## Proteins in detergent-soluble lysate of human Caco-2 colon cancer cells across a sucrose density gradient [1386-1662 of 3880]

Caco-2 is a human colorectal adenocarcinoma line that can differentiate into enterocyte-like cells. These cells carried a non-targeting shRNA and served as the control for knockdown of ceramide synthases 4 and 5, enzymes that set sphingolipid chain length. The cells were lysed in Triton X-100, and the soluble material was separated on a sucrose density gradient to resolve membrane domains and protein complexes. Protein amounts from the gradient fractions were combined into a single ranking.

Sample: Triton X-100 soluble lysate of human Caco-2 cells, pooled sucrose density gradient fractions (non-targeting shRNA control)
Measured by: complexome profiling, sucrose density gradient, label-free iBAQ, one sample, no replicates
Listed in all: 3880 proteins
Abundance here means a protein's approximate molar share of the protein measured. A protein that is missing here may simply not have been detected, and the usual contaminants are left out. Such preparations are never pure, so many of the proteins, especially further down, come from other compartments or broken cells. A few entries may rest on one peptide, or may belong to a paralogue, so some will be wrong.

rank	gene name	protein id	description	abundance (ppm)	usual location
1386	COX4I1	P13073	Cytochrome c oxidase subunit 4 isoform 1, mitochondrial	32	mitochondrion
1387	RPLP0	P05388	Large ribosomal subunit protein uL10	32	nucleus and cytoplasm
1388	CHTF8	P0CG13	Chromosome transmission fidelity protein 8 homolog	32	nucleus
1389	URM1	Q9BTM9	Ubiquitin-related modifier 1	32	cytoplasm
1390	ATP2B1	P20020	Plasma membrane calcium-transporting ATPase 1	32	cell membrane and basolateral cell membrane
1391	LYRM4	Q9HD34	LYR motif-containing protein 4	32	mitochondrion and nucleus
1392	KPNA4	O00629	Importin subunit alpha-3	32	cytoplasm and nucleus
1393	GSS	P48637	Glutathione synthetase	31	
1394	PLPBP	O94903	Pyridoxal phosphate homeostasis protein	31	
1395	SIRT5	Q9NXA8	NAD-dependent protein deacylase sirtuin-5, mitochondrial	31	mitochondrion and cytoplasm
1396	GXYLT1	Q4G148	Glucoside xylosyltransferase 1	31	membrane
1397	TWF1	Q12792	Twinfilin-1	31	cytoplasm and cytoskeleton
1398	NUP54	Q7Z3B4	Nucleoporin p54	31	nucleus and nuclear pore complex
1399	HDLBP	A0A024R4E5	High density lipoprotein binding protein (Vigilin), isoform CRA_a	31	
1400	FAM241B	Q96D05	Protein FAM241B	31	membrane
1401	PRCC	Q92733	Proline-rich protein PRCC	31	nucleus
1402	EBP	C9J719	3-beta-hydroxysteroid-Delta(8),Delta(7)-isomerase	31	
1403	FLOT2	Q14254	Flotillin-2	31	cell membrane and membrane
1404	DRG1	Q9Y295	Developmentally-regulated GTP-binding protein 1	31	nucleus and cytoplasm
1405	PPP5C	H0YDU8	Serine/threonine-protein phosphatase	31	
1406	CYP51A1	Q16850	Lanosterol 14-alpha demethylase	31	endoplasmic reticulum and microsome membrane
1407	CIAO2B	Q9Y3D0	Cytosolic iron-sulfur assembly component 2B	31	nucleus and cytoplasm
1408	NFS1	Q9Y697	Cysteine desulfurase	31	mitochondrion and cytoplasm
1409	SLC7A6	Q92536	Y+L amino acid transporter 2	31	cell membrane
1410	RPL37A	C9J4Z3	60S ribosomal protein L37a	31	
1411	RPL9	P32969	Large ribosomal subunit protein uL6	31	cytoplasm
1412	LRRC1	Q9BTT6	Leucine-rich repeat-containing protein 1	30	cytoplasm and membrane
1413	TSKU	Q8WUA8	Tsukushi	30	secreted
1414	EHD4	Q9H223	EH domain-containing protein 4	30	early endosome membrane and recycling endosome membrane
1415	MBNL1	C9JP00	Muscleblind-like protein 1	30	
1416	CAPN2	P17655	Calpain-2 catalytic subunit	30	cytoplasm and cell membrane
1417	POF1B	Q8WVV4	Protein POF1B	30	cell junction and tight junction
1418	MRPL14	Q6P1L8	Large ribosomal subunit protein uL14m	30	mitochondrion
1419	DDX46	A0A0C4DG89	Probable ATP-dependent RNA helicase DDX46	30	
1420	PRRC2C	E7EPN9	Protein PRRC2C	30	
1421	CD99	P14209	CD99 antigen	30	membrane
1422	PROCR	A0A0U1RQQ4	Endothelial protein C receptor	30	
1423	LANCL1	E9PHS0	LanC-like protein 1	30	
1424	TKFC	Q3LXA3	Triokinase/FMN cyclase	30	
1425	PSMG4	Q5JS54	Proteasome assembly chaperone 4	30	
1426	TIPRL	O75663	TIP41-like protein	30	cytoplasm
1427	BCAP31	P51572	B-cell receptor-associated protein 31	30	endoplasmic reticulum
1428	KIAA0319L	E7EN73	Dyslexia-associated protein KIAA0319-like protein	30	
1429	DCUN1D5	Q9BTE7	DCN1-like protein 5	30	nucleus and cytoplasm
1430	SMS	P52788	Spermine synthase	30	
1431	H2AZ2	Q71UI9	Histone H2A.V	30	nucleus and chromosome
1432	ACTR3	P61158	Actin-related protein 3	30	cytoplasm and cytoskeleton
1433	SUPT5H	O00267	Transcription elongation factor SPT5	29	nucleus
1434	HSD17B8	Q92506	(3R)-3-hydroxyacyl-CoA dehydrogenase	29	mitochondrion
1435	EMG1	Q92979	Ribosomal RNA small subunit methyltransferase NEP1	29	nucleus and nucleolus
1436	DNAJB6	A0A0J9YX62	DnaJ homolog subfamily B member 6	29	
1437	SLC30A1	Q9Y6M5	Proton-coupled zinc antiporter SLC30A1	29	cell membrane and basolateral cell membrane
1438	TUSC2	O75896	Tumor suppressor candidate 2	29	
1439	SDF2L1	Q9HCN8	Stromal cell-derived factor 2-like protein 1	29	endoplasmic reticulum
1440	ATP6V0A1	Q93050	V-type proton ATPase 116 kDa subunit a 1	29	cytoplasmic vesicle and clathrin-coated vesicle membrane
1441	MYADM	Q96S97	Myeloid-associated differentiation marker	29	membrane
1442	SLC5A6	Q9Y289	Sodium-dependent multivitamin transporter	29	cell membrane and apical cell membrane
1443	GTF2A1	J3KNC0	Transcription initiation factor IIA subunit 1	29	
1444	GLUL	P15104	Glutamine synthetase	29	cytoplasm and cytosol
1445	MYG1	Q9HB07	MYG1 exonuclease	29	nucleus and nucleoplasm
1446	RPS17	P08708	Small ribosomal subunit protein eS17	29	cytoplasm and nucleus
1447	PIP4P1	Q86T03	Type 1 phosphatidylinositol 4,5-bisphosphate 4-phosphatase	29	late endosome membrane and lysosome
1448	SLC29A1	Q99808	Equilibrative nucleoside transporter 1	29	basolateral cell membrane and apical cell membrane
1449	CALM3	P0DP25	Calmodulin-3	28	cytoplasm and cytoskeleton
1450	FARSA	Q9Y285	Phenylalanine--tRNA ligase alpha subunit	28	cytoplasm
1451	ZNF761	Q86XN6	Zinc finger protein 761	28	nucleus
1452	AP1M2	Q9Y6Q5	AP-1 complex subunit mu-2	28	Golgi and cytoplasmic vesicle
1453	SERINC1	Q9NRX5	Serine incorporator 1	28	endoplasmic reticulum
1454	GALNT3	Q14435	Polypeptide N-acetylgalactosaminyltransferase 3	28	Golgi
1455	PDXP	Q96GD0	Chronophin	28	cytoplasm and cytosol
1456	NIPSNAP2	C9J7B1	Protein NipSnap homolog 2	28	
1457	UBL4A	P11441	Ubiquitin-like protein 4A	28	cytoplasm and cytosol
1458	CDK6	Q00534	Cyclin-dependent kinase 6	28	cytoplasm and nucleus
1459	NDUFV2	E7EPT4	NADH dehydrogenase [ubiquinone] flavoprotein 2, mitochondrial	28	
1460	PSME1	Q06323	Proteasome activator complex subunit 1	28	
1461	TRIR	Q9BQ61	Telomerase RNA component interacting RNase	28	
1462	PTBP3	O95758	Polypyrimidine tract-binding protein 3	28	
1463	NOSIP	Q9Y314	Nitric oxide synthase-interacting protein	27	cytoplasm and nucleus
1464	TBL2	E9PF19	Transducin beta-like protein 2	27	
1465	CDC37	Q16543	Hsp90 co-chaperone Cdc37	27	cytoplasm
1466	DPYSL3	Q14195	Dihydropyrimidinase-related protein 3	27	cytoplasm and cell projection
1467	GOLIM4	O00461	Golgi integral membrane protein 4	27	Golgi and endosome membrane
1468	UBE2C	O00762	Ubiquitin-conjugating enzyme E2 C	27	
1469	IWS1	Q96ST2	Protein IWS1 homolog	27	nucleus
1470	RANGAP1	P46060	Ran GTPase-activating protein 1	27	cytoplasm and nucleus
1471	TELO2	Q9Y4R8	Telomere length regulation protein TEL2 homolog	27	cytoplasm and membrane
1472	NLN	E9PCB6	Neurolysin, mitochondrial	27	
1473	NDRG1	Q92597	Protein NDRG1	27	cytoplasm and cytosol
1474	ATXN7L3B	Q96GX2	Ataxin-7-like protein 3B	27	cytoplasm
1475	ECI2	A0A0C4DGA2	Enoyl-CoA delta isomerase 2, mitochondrial	27	
1476	RPS6KA3	P51812	Ribosomal protein S6 kinase alpha-3	27	nucleus and cytoplasm
1477	PPP6R3	H7BXH2	Serine/threonine-protein phosphatase 6 regulatory subunit 3	27	
1478	RAD50	Q92878	DNA repair protein RAD50	27	nucleus and chromosome
1479	RAB5A	P20339	Ras-related protein Rab-5A	27	cell membrane and early endosome membrane
1480	THYN1	Q9P016	Thymocyte nuclear protein 1	27	nucleus
1481	RRP12	Q5JTH9	RRP12-like protein	27	nucleus and nucleolus
1482	GM2A	P17900	Ganglioside GM2 activator	27	lysosome
1483	ATPAF2	Q8N5M1	ATP synthase mitochondrial F1 complex assembly factor 2	27	mitochondrion
1484	ERAP1	Q9NZ08	Endoplasmic reticulum aminopeptidase 1	27	endoplasmic reticulum
1485	RPS26	P62854	Small ribosomal subunit protein eS26	27	cytoplasm and cytosol
1486	HTD2	A0A087WTC8	Hydroxyacyl-thioester dehydratase type 2, mitochondrial	27	
1487	S100A6	P06703	Protein S100-A6	27	nucleus and cytoplasm
1488	NRF1	Q16656	Nuclear respiratory factor 1	27	nucleus
1489	REXO2	H0YG54	Oligoribonuclease, mitochondrial	26	
1490	LARS2	Q15031	Leucine--tRNA ligase, mitochondrial	26	mitochondrion
1491	EIF3F	O00303	Eukaryotic translation initiation factor 3 subunit F	26	cytoplasm
1492	RMI2	I3L2E0	RecQ-mediated genome instability protein 2	26	
1493	NDUFA4	O00483	Cytochrome c oxidase subunit NDUFA4	26	mitochondrion
1494	NSUN2	Q08J23	RNA cytosine C(5)-methyltransferase NSUN2	26	nucleus and nucleolus
1495	RAB25	P57735	Ras-related protein Rab-25	26	cell membrane and cytoplasmic vesicle
1496	UBXN7	O94888	UBX domain-containing protein 7	26	nucleus
1497	RPS10	P46783	Small ribosomal subunit protein eS10	26	cytoplasm and nucleus
1498	IMPA2	Q6PIP6	IMPA2 protein	26	
1499	OSBPL3	Q9H4L5	Oxysterol-binding protein-related protein 3	26	endoplasmic reticulum and cytoplasm
1500	XPNPEP1	Q5T6H7	Xaa-Pro aminopeptidase 1	26	
1501	ALYREF	Q86V81	THO complex subunit 4	26	nucleus and cytoplasm
1502	POGLUT3	Q7Z4H8	Protein O-glucosyltransferase 3	26	endoplasmic reticulum
1503	PPP2R2A	P63151	Serine/threonine-protein phosphatase 2A 55 kDa regulatory subunit B alpha isoform	26	
1504	MAPK3	P27361	Mitogen-activated protein kinase 3	26	cytoplasm and nucleus
1505	SLK	Q9H2G2	STE20-like serine/threonine-protein kinase	25	cytoplasm
1506	TXNDC12	O95881	Thioredoxin domain-containing protein 12	25	endoplasmic reticulum
1507	TUBB6	Q9BUF5	Tubulin beta-6 chain	25	cytoplasm and cytoskeleton
1508	GNL1	P36915	Guanine nucleotide-binding protein-like 1	25	
1509	RPL8	E9PKZ0	60S ribosomal protein L8	25	
1510	UGT1A6	P19224	UDP-glucuronosyltransferase 1A6	25	microsome and endoplasmic reticulum
1511	LSM5	Q9Y4Y9	U6 snRNA-associated Sm-like protein LSm5	25	nucleus
1512	SSU72	Q9NP77	RNA polymerase II subunit A C-terminal domain phosphatase SSU72	25	nucleus and cytoplasm
1513	POLE3	Q9NRF9	DNA polymerase epsilon subunit 3	25	nucleus
1514	RPS16	M0R210	40S ribosomal protein S16	25	
1515	DESI2	Q9BSY9	Deubiquitinase DESI2	25	cytoplasm
1516	DYNLT1	P63172	Dynein light chain Tctex-type 1	25	Golgi and cytoplasm
1517	DIAPH1	A0A140T8Z0	Protein diaphanous homolog 1	25	
1518	KCT2	Q8NC54	Keratinocyte-associated transmembrane protein 2	25	membrane
1519	RPL27A	E9PLL6	60S ribosomal protein L27a	25	
1520	MCEE	Q96PE7	Methylmalonyl-CoA epimerase, mitochondrial	25	mitochondrion
1521	FOXA1	P55317	Hepatocyte nuclear factor 3-alpha	25	nucleus
1522	CKAP5	Q14008	Cytoskeleton-associated protein 5	25	cytoplasm and cytoskeleton
1523	DSP	P15924	Desmoplakin	25	cell junction and desmosome
1524	CDC123	O75794	Translation initiation factor eIF2 assembly protein	25	cytoplasm
1525	NAGPA	Q9UK23	N-acetylglucosamine-1-phosphodiester alpha-N-acetylglucosaminidase	25	Golgi
1526	PARD6B	Q9BYG5	Partitioning defective 6 homolog beta	25	cytoplasm and cell membrane
1527	NIPSNAP1	Q9BPW8	Protein NipSnap homolog 1	25	mitochondrion
1528	GSK3B	P49841	Glycogen synthase kinase-3 beta	25	cytoplasm and nucleus
1529	MALSU1	Q96EH3	Mitochondrial assembly of ribosomal large subunit protein 1	25	mitochondrion
1530	UBE2G1	I3L0Q0	Ubiquitin-conjugating enzyme E2 G1	25	
1531	SEC31A	D6REX3	Protein transport protein Sec31A	25	
1532	BZW1	Q7L1Q6	eIF5-mimic protein 2	25	
1533	GET4	Q7L5D6	Golgi to ER traffic protein 4 homolog	25	cytoplasm and cytosol
1534	GNAI3	P08754	Guanine nucleotide-binding protein G(i) subunit alpha-3	25	cytoplasm and cell membrane
1535	CCT8	P50990	T-complex protein 1 subunit theta	24	cytoplasm and cytoskeleton
1536	NUBPL	Q8TB37	Iron-sulfur cluster transfer protein NUBPL	24	mitochondrion
1537	DHRSX	Q8N5I4	Polyprenol dehydrogenase	24	lipid droplet and secreted
1538	TPRG1L	Q5T0D9	Tumor protein p63-regulated gene 1-like protein	24	cytoplasmic vesicle and secretory vesicle
1539	PTPN1	P18031	Tyrosine-protein phosphatase non-receptor type 1	24	endoplasmic reticulum
1540	SEC63	Q9UGP8	Translocation protein SEC63 homolog	24	endoplasmic reticulum
1541	REEP3	A0A0U1RR85	Receptor expression-enhancing protein	24	
1542	RAB4A	P20338	Ras-related protein Rab-4A	24	membrane and cytoplasm
1543	CYBA	P13498	Cytochrome b-245 light chain	24	cell membrane
1544	ALG1	Q9BT22	Chitobiosyldiphosphodolichol beta-mannosyltransferase	24	endoplasmic reticulum
1545	ACYP1	P07311	Acylphosphatase-1	24	
1546	RBM8A	Q9Y5S9	RNA-binding protein 8A	24	nucleus and cytoplasm
1547	PYCR2	A0A087WTV6	Pyrroline-5-carboxylate reductase 2	24	
1548	CBR4	H0Y962	Carbonyl reductase family member 4	24	
1549	ABAT	H3BRN4	4-aminobutyrate aminotransferase, mitochondrial	24	
1550	TRIP10	Q15642	Cdc42-interacting protein 4	24	cytoplasm and cytoskeleton
1551	DHRS1	Q96LJ7	Dehydrogenase/reductase SDR family member 1	24	endoplasmic reticulum
1552	KDELR2	P33947	ER lumen protein-retaining receptor 2	24	endoplasmic reticulum and Golgi
1553	SARS	Q5T5C7	Serine--tRNA ligase, cytoplasmic	24	
1554	THUMPD1	Q9NXG2	THUMP domain-containing protein 1	24	
1555	NUP155	O75694	Nuclear pore complex protein Nup155	24	nucleus and nuclear pore complex
1556	CKAP2	C9J7Y4	Cytoskeleton-associated protein 2	24	
1557	ZC3H15	Q8WU90	Zinc finger CCCH domain-containing protein 15	23	cytoplasm and nucleus
1558	RRM1	P23921	Ribonucleoside-diphosphate reductase large subunit	23	cytoplasm
1559	OSBP	P22059	Oxysterol-binding protein 1	23	cytoplasm and cytosol
1560	CNIH4	A6NLH6	Protein cornichon homolog 4	23	
1561	ACOT8	E9PJN0	Acyl-coenzyme A thioesterase 8	23	
1562	ADRM1	Q16186	Proteasomal ubiquitin receptor ADRM1	23	cytoplasm and nucleus
1563	NARS1	O43776	Asparagine--tRNA ligase, cytoplasmic	23	cytoplasm
1564	UCK2	Q9BZX2	Uridine-cytidine kinase 2	23	
1565	SYNGR1	B5MCD7	Synaptogyrin-1	23	
1566	NDUFS3	O75489	NADH dehydrogenase [ubiquinone] iron-sulfur protein 3, mitochondrial	23	mitochondrion
1567	CDC34	P49427	Ubiquitin-conjugating enzyme E2 R1	23	cytoplasm and nucleus
1568	MSMO1	Q15800	Methylsterol monooxygenase 1	23	endoplasmic reticulum
1569	SGTA	O43765	Small glutamine-rich tetratricopeptide repeat-containing protein alpha	23	cytoplasm and nucleus
1570	VMA21	Q3ZAQ7	Vacuolar ATPase assembly integral membrane protein VMA21	23	endoplasmic reticulum and cytoplasmic vesicle
1571	RETREG2	Q8NC44	Reticulophagy regulator 2	23	endoplasmic reticulum
1572	SSRP1	Q08945	FACT complex subunit SSRP1	23	nucleus and nucleolus
1573	AARS2	Q5JTZ9	Alanine--tRNA ligase, mitochondrial	23	mitochondrion
1574	ALG5	Q9Y673	Dolichyl-phosphate beta-glucosyltransferase	23	endoplasmic reticulum
1575	IGF2BP1	Q9NZI8	Insulin-like growth factor 2 mRNA-binding protein 1	22	nucleus and cytoplasm
1576	CDCP1	Q9H5V8	CUB domain-containing protein 1	22	cell membrane and secreted
1577	EMC7	Q9NPA0	Endoplasmic reticulum membrane protein complex subunit 7	22	endoplasmic reticulum
1578	DAB2	P98082	Disabled homolog 2	22	cytoplasm and cytoplasmic vesicle
1579	FTO	A0A1B0GTC3	Alpha-ketoglutarate-dependent dioxygenase FTO	22	
1580	EPHA2	P29317	Ephrin type-A receptor 2	22	cell membrane and cell projection
1581	ISCU	Q9H1K1	Iron-sulfur cluster assembly enzyme ISCU	22	mitochondrion and cytoplasm
1582	RNASEH2A	O75792	Ribonuclease H2 subunit A	22	nucleus
1583	MOCS2	E9PKT9	Molybdopterin synthase sulfur carrier subunit	22	
1584	LAMB1	G3XAI2	Laminin subunit beta-1	22	
1585	GNPAT	O15228	Dihydroxyacetone phosphate acyltransferase	22	peroxisome
1586	SQLE	Q14534	Squalene monooxygenase	22	microsome membrane and endoplasmic reticulum
1587	MTOR	P42345	Serine/threonine-protein kinase mTOR	22	lysosome and endoplasmic reticulum
1588	PDE12	F6T1Q0	2,5-phosphodiesterase 12	22	
1589	TMEM33	P57088	Transmembrane protein 33	22	endoplasmic reticulum and melanosome
1590	PIP4K2C	Q8TBX8	Phosphatidylinositol 5-phosphate 4-kinase type-2 gamma	22	endoplasmic reticulum and cytoplasm
1591	VAMP7	P51809	Vesicle-associated membrane protein 7	21	cytoplasmic vesicle and secretory vesicle membrane
1592	GPT2	Q8TD30	Alanine aminotransferase 2	21	
1593	TIMM13	Q9Y5L4	Mitochondrial import inner membrane translocase subunit Tim13	21	mitochondrion
1594	YTHDF3	A0A087X0Q1	YTH domain-containing family protein 3	21	
1595	DKK1	O94907	Dickkopf-related protein 1	21	secreted
1596	SREK1	A0A087WY03	Splicing regulatory glutamine/lysine-rich protein 1	21	
1597	C8orf82	Q6P1X6	UPF0598 protein C8orf82	21	
1598	UBE2H	H7C4M9	Ubiquitin-conjugating enzyme E2 H	21	
1599	COQ5	F8VVX6	2-methoxy-6-polyprenyl-1,4-benzoquinol methylase, mitochondrial	21	
1600	SCAMP1	O15126	Secretory carrier-associated membrane protein 1	21	Golgi and recycling endosome membrane
1601	ARFIP2	A0A087X1E4	Arfaptin-2	21	
1602	TEX264	A0A087WTU3	Testis-expressed protein 264	21	
1603	BCL9L	A0A087WZX0	B-cell CLL/lymphoma 9-like protein	21	
1604	TSPAN15	H7C285	Tetraspanin-15	21	
1605	QRICH1	Q2TAL8	Transcriptional regulator QRICH1	21	nucleus and cytoplasm
1606	LY75	O60449	Lymphocyte antigen 75	21	membrane
1607	FAM177A1	Q8N128	Protein FAM177A1	21	
1608	LSM4	V9GZ56	U6 snRNA-associated Sm-like protein LSm4	21	
1609	TRIP13	Q15645	Pachytene checkpoint protein 2 homolog	21	
1610	PPL	K7EKI8	Periplakin	21	
1611	EARS2	H3BTB7	Probable glutamate--tRNA ligase, mitochondrial	21	
1612	HMOX2	P30519	Heme oxygenase 2	20	microsome membrane and endoplasmic reticulum
1613	CCT3	P49368	T-complex protein 1 subunit gamma	20	cytoplasm
1614	TMA16	H0Y9X1	Translation machinery-associated protein 16	20	
1615	VCP	P55072	Transitional endoplasmic reticulum ATPase	20	cytoplasm and cytosol
1616	RAP2B	P61225	Ras-related protein Rap-2b	20	recycling endosome membrane
1617	FAHD1	Q6P587	Oxaloacetate tautomerase FAHD1, mitochondrial	20	mitochondrion and cytoplasm
1618	DNM2	P50570	Dynamin-2	20	cytoplasm and cytoskeleton
1619	SFT2D1	Q8WV19	Vesicle transport protein SFT2A	20	membrane
1620	RNASEH2B	Q5TBB1	Ribonuclease H2 subunit B	20	nucleus
1621	GINS4	Q9BRT9	DNA replication complex GINS protein SLD5	20	nucleus and chromosome
1622	ACP2	P11117	Lysosomal acid phosphatase	20	lysosome
1623	VBP1	P61758	Prefoldin subunit 3	20	cytoplasm and nucleus
1624	PSEN1	E7ES96	Presenilin	20	
1625	PAPSS1	O43252	Bifunctional 3'-phosphoadenosine 5'-phosphosulfate synthase 1	20	
1626	PUS1	F5H1S9	tRNA pseudouridine synthase	20	
1627	SLC31A1	O15431	High affinity copper uptake protein 1	20	cell membrane and early endosome membrane
1628	GRSF1	H0Y8R1	G-rich sequence factor 1	20	
1629	RTFDC1	A0A0A0MQR2	Protein RTF2 homolog	20	
1630	SYMPK	Q92797	Symplekin	20	cytoplasm and cytoskeleton
1631	NUP37	Q8NFH4	Nucleoporin Nup37	20	chromosome and centromere
1632	RBM33	H0Y3K4	RNA-binding protein 33	20	
1633	PPP1R12A	F8VZN8	Protein phosphatase 1 regulatory subunit 12A	20	
1634	NEFM	E7EMV2	Neurofilament medium polypeptide	20	
1635	ARL2BP	Q9Y2Y0	ADP-ribosylation factor-like protein 2-binding protein	20	cytoplasm and mitochondrion
1636	LGALS8	O00214	Galectin-8	20	cytoplasmic vesicle and cytoplasm
1637	SLC44A2	Q8IWA5	Choline transporter-like protein 2	19	cell membrane and mitochondrion
1638	HEXA	H3BS10	Beta-hexosaminidase	19	
1639	PTPA	F6WIT2	Serine/threonine-protein phosphatase 2A activator	19	
1640	GBF1	Q92538	Golgi-specific brefeldin A-resistance guanine nucleotide exchange factor 1	19	Golgi and endoplasmic reticulum
1641	MTERF4	Q7Z6M4	Transcription termination factor 4, mitochondrial	19	mitochondrion
1642	HDGFL2	Q7Z4V5	Hepatoma-derived growth factor-related protein 2	19	nucleus and cytoplasm
1643	FADD	Q13158	FAS-associated death domain protein	19	cytoplasm
1644	STX18	D6RF48	Syntaxin-18	19	
1645	PPIE	Q9UNP9	Peptidyl-prolyl cis-trans isomerase E	19	nucleus
1646	FUT8	Q9BYC5	Alpha-(1,6)-fucosyltransferase	19	Golgi
1647	DHRS7B	A0A0C4DGQ8	Dehydrogenase/reductase SDR family member 7B	19	
1648	HS2ST1	Q7LGA3	Heparan sulfate 2-O-sulfotransferase 1	19	Golgi
1649	CZIB	Q9NWV4	CXXC motif containing zinc binding protein	19	
1650	RPRD1B	Q9NQG5	Regulation of nuclear pre-mRNA domain-containing protein 1B	19	nucleus
1651	GPRC5C	A8MXZ4	G-protein-coupled receptor family C group 5 member C	19	
1652	EIF2B1	Q14232	Translation initiation factor eIF2B subunit alpha	19	cytoplasm and cytosol
1653	CROCC	B1AKD8	Rootletin	19	
1654	PSMC3	E9PKD5	26S proteasome regulatory subunit 6A	19	
1655	BAIAP2L1	Q9UHR4	BAR/IMD domain-containing adapter protein 2-like 1	19	cytoplasm and cytoskeleton
1656	TRUB1	Q8WWH5	Pseudouridylate synthase TRUB1	18	nucleus and cytoplasm
1657	ROCK2	O75116	Rho-associated protein kinase 2	18	cytoplasm and cell membrane
1658	MTAP	B4DUC8	S-methyl-5-thioadenosine phosphorylase	18	
1659	RNMT	K7EP06	mRNA cap guanine-N7 methyltransferase	18	
1660	PRMT7	H3BPZ8	Protein arginine N-methyltransferase 7	18	
1661	TMEM9B	Q9NQ34	Transmembrane protein 9B	18	lysosome and early endosome membrane
1662	ILF2	B4DY09	Interleukin enhancer-binding factor 2	18	